# Colon proteome in mice with dextran sulfate sodium colitis compared with untreated mice

Colitis was induced in mice with dextran sulfate sodium (DSS), a sulfated polysaccharide given in drinking water that damages the colonic epithelium and triggers acute inflammation resembling human inflammatory bowel disease. Colons from DSS-treated and untreated mice were formalin-fixed and paraffin-embedded before proteomic analysis.

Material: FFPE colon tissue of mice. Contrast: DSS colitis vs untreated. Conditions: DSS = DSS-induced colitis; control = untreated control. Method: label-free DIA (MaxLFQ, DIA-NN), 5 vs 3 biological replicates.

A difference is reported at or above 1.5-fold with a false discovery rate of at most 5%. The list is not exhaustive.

Of 4728 proteins tested, 63 were higher and 39 lower in “DSS” than in “control”.

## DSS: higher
gene name	description	factor	same direction in	q
Itih4	Inter alpha-trypsin inhibitor, heavy chain 4	6×	5/5	0.04
Ncf2	Neutrophil cytosol factor 2	5×	5/5	0.03
Igtp	Immunity-related GTPase family M protein 3	4.9×	5/5	0.03
Itgam	Integrin alpha-M	4.8×	5/5	0.03
Stat1	Signal transducer and activator of transcription 1	4.2×	5/5	0.05
Ripk3	Receptor-interacting serine/threonine-protein kinase 3	4.1×	5/5	0.03
Rpf2	Ribosome production factor 2 homolog	3.7×	5/5	0.05
Ifitm3	Interferon-induced transmembrane protein 3	3.4×	5/5	0.05
Tfrc	Transferrin receptor protein 1	3.3×	5/5	0.03
Fcgr2	Low affinity immunoglobulin gamma Fc region receptor II	3.1×	5/5	0.03
Pum3	Pumilio homolog 3	3.1×	5/5	0.03
Itgb2	Integrin beta-2	3×	5/5	0.04
Tap1	Antigen peptide transporter 1	2.9×	5/5	0.03
Cd68	Macrosialin	2.8×	5/5	0.04
Anxa8	Annexin A8	2.8×	5/5	0.05
Fyb1	FYN-binding protein 1	2.8×	5/5	0.05
Col18a1	Collagen alpha-1(XVIII) chain	2.6×	5/5	0.05
Isg15	Ubiquitin-like protein ISG15	2.6×	5/5	0.04
Gda	Guanine deaminase	2.4×	5/5	0.03
Ctps1	CTP synthase 1	2.3×	5/5	0.04
Ccl21a/Ccl21b/Ccl21c	C-C motif chemokine 21a	2.3×	5/5	0.05
Ifi204	Interferon-activable protein 204	2.2×	5/5	0.05
Asns	Asparagine synthetase [glutamine-hydrolyzing]	2.2×	5/5	0.05
Xdh	Xanthine dehydrogenase/oxidase	2.2×	5/5	0.04
Stat2	Signal transducer and activator of transcription 2	2.1×	5/5	0.03
Lpcat2	Lysophosphatidylcholine acyltransferase 2	2.1×	5/5	0.05
Rrp12	RRP12-like protein	1.9×	5/5	0.04
Shmt2	Serine hydroxymethyltransferase, mitochondrial	1.8×	5/5	0.04
Stat3	Signal transducer and activator of transcription 3	1.8×	5/5	0.05
Dnajc10	DnaJ homolog subfamily C member 10	1.7×	4/4	0.05

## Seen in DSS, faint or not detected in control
gene name	name	replicates detected
Hp	Haptoglobin	5/5
Chil3	Chitinase-like protein 3	5/5
Mpo	Myeloperoxidase	5/5
Lrg1	Leucine-rich HEV glycoprotein	5/5
Prtn3	Myeloblastin	5/5
Tgtp2/Tgtp1	T-cell-specific guanine nucleotide triphosphate-binding protein 2	4/5
Apcs	Serum amyloid P-component	5/5
Ncf1	Neutrophil cytosol factor 1	5/5
Cdk1	Cyclin-dependent kinase 1	5/5
Iigp1	Interferon-inducible GTPase 1	5/5
Mmp9	Matrix metalloproteinase-9	5/5
S100a8	Protein S100-A8	4/5
Ifi47	GTP-binding protein	5/5
Sting1	Stimulator of interferon genes protein	4/5
Clca4b	Chloride channel accessory 4B	5/5
C1qc	Complement C1q subcomponent subunit C	4/5
Igfbp4	Insulin-like growth factor-binding protein 4	4/5
Sod3	Extracellular superoxide dismutase [Cu-Zn]	5/5
Plod2	Procollagen-lysine,2-oxoglutarate 5-dioxygenase 2	4/5
P4ha2	Prolyl 4-hydroxylase subunit alpha-2	4/5
Steap4	Metalloreductase STEAP4	4/5
Crtap	Cartilage-associated protein	4/5
Zbp1	Z-DNA-binding protein 1	5/5
Pgrmc2	Membrane-associated progesterone receptor component 2	4/5
Mmp8	Neutrophil collagenase	4/5
Napsa	Napsin-A	5/5
C5ar1	C5a anaphylatoxin chemotactic receptor 1	5/5
Aldh1a3	Retinaldehyde dehydrogenase 3	5/5
Epn2	Epsin-2	4/5
Lox	Protein-lysine 6-oxidase	4/5
Junb	Transcription factor JunB	4/5
Lcp2	Lymphocyte cytosolic protein 2	4/5
Gbp10	Guanylate-binding protein 10	5/5

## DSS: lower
gene	protein	factor	same direction in	q
Gsdmc2	Gasdermin-C2	6.2×	5/5	0.03
Ces2c	Acylcarnitine hydrolase	5.5×	5/5	0.04
Ca2	Carbonic anhydrase 2	5.2×	5/5	0.04
Slc37a2	Glucose-6-phosphate exchanger SLC37A2	5×	5/5	0.03
Selenbp1	Methanethiol oxidase	4.1×	5/5	0.04
Tmt1b	Thiol S-methyltransferase TMT1B	3.3×	5/5	0.04
Abcb1a	ATP-dependent translocase ABCB1	3.3×	5/5	0.04
Gm1123	CAR-like soluble protein	3.2×	3/3	0.03
Sord	Sorbitol dehydrogenase	3.2×	5/5	0.05
Hao2	2-Hydroxyacid oxidase 2	3.1×	2/2	0.05
Sult1c2	Sulfotransferase 1C2	3×	2/2	0.03
Hadh	Hydroxyacyl-coenzyme A dehydrogenase, mitochondrial	2.9×	5/5	0.03
Maob	Amine oxidase [flavin-containing] B	2.9×	5/5	0.04
Hexb	Beta-hexosaminidase subunit beta	2.8×	5/5	0.05
Abi3bp	ABI gene family, member 3 (NESH)-binding protein	2.7×	5/5	0.03
Cpq	Carboxypeptidase Q	2.7×	5/5	0.03
Crip1	Cysteine-rich protein 1	2.6×	5/5	0.04
Alb	Albumin	2.5×	5/5	0.05
Thbs4	Thrombospondin-4	2.5×	5/5	0.03
Ndufv2	NADH dehydrogenase [ubiquinone] flavoprotein 2, mitochondrial	2.5×	5/5	0.03
Ugdh	UDP-glucose 6-dehydrogenase	2.4×	5/5	0.04
Ndufa8	NADH dehydrogenase [ubiquinone] 1 alpha subcomplex subunit 8	2.4×	5/5	0.03
Aldh2	Aldehyde dehydrogenase, mitochondrial	2.3×	5/5	0.04
Mecr	Enoyl-[acyl-carrier-protein] reductase, mitochondrial	2.3×	5/5	0.05
Ndufb10	NADH dehydrogenase [ubiquinone] 1 beta subcomplex subunit 10	2.3×	5/5	0.04
Alcam	CD166 antigen	2.2×	5/5	0.04
Ndufb5	NADH dehydrogenase [ubiquinone] 1 beta subcomplex subunit 5, mitochondrial	2.2×	5/5	0.04
Vwa8	von Willebrand factor A domain-containing protein 8	2.2×	5/5	0.05
Clybl	Citramalyl-CoA lyase, mitochondrial	2.2×	5/5	0.05
Cenpv	Centromere protein V	2.1×	5/5	0.03
Hint2	Adenosine 5'-monophosphoramidase HINT2	2.1×	5/5	0.03
Tppp3	Tubulin polymerization-promoting protein family member 3	2.1×	5/5	0.04
Rida	2-iminobutanoate/2-iminopropanoate deaminase	2×	5/5	0.04
Mettl7a1	MCG20149, isoform CRA_a	2×	5/5	0.04
Glb1	Beta-galactosidase	2×	5/5	0.04
Slc25a20	Mitochondrial carnitine/acylcarnitine carrier protein	1.9×	5/5	0.04
Hsd17b8	(3R)-3-hydroxyacyl-CoA dehydrogenase	1.9×	5/5	0.03
Q91V76	Ester hydrolase C11orf54 homolog	1.9×	5/5	0.05
Surf1	Surfeit locus protein 1	1.8×	4/4	0.05

Proteins that rise include neutrophil and myeloid markers (myeloperoxidase, proteinase 3, S100-A8, Ncf1 and Ncf2, Itgam, Cd68, Mmp9) and interferon-driven proteins (Stat1, Stat2, Isg15, Igtp, Iigp1, Tap1). These reflect immune cell infiltration as well as changes within resident cells. Many proteins that fall are epithelial metabolic enzymes and mitochondrial respiratory chain subunits, consistent with epithelial loss. Acute-phase plasma proteins such as haptoglobin, Itih4 and serum amyloid P may partly come from plasma leaking into inflamed tissue.